## Human plasma polar metabolites during recovery from antibiotic microbiota depletion compared with baseline, on a controlled omnivore diet

Healthy adult inpatients on a controlled omnivore diet took oral vancomycin and neomycin on days 6–8 and a polyethylene glycol bowel purge on day 7. Plasma taken on day 15, about a week after the antibiotics ended, was compared with plasma from the start of the study. Metabolites were measured by hydrophilic-interaction LC-MS in positive mode.

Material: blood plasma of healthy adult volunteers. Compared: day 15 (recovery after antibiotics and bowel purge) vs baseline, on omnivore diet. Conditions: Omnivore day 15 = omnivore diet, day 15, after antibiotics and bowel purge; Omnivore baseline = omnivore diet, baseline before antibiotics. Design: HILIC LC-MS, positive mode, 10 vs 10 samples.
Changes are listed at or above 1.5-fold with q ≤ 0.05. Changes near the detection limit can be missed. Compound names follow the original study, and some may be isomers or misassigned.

Of 146 compounds tested, none was higher and 1 lower in “Omnivore day 15” than in “Omnivore baseline”.

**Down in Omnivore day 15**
Trimethylamine N-oxide; 2.9x, 10/10 agree, q=0.009

Trimethylamine N-oxide, whose precursor trimethylamine comes from gut bacteria, is still lower than at baseline, though much less so than just after the antibiotics. This fits a gut microbiota that is only partly rebuilt by day 15.